Dmel\CG9018 – Uncharacterized protein, isoform A in Drosophila melanogaster [Q9W039]

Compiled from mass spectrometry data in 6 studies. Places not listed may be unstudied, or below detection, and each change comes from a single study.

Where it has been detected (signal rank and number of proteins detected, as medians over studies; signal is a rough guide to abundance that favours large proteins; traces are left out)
testis: #2000 of 5700 (1 study)
head: #3100 of 5800 (2 studies, 2400 to 3700)
prepupa: #3700 of 6900 (1 study)

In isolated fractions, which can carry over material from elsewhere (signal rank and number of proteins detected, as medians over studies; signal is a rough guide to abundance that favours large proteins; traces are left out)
Kc167 cells, nucleus: #680 of 3600 (1 study)

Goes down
P. entomophila infection (16 h) vs uninfected, in dissected guts of adult female Drosophila melanogaster: 1.8x (n=5)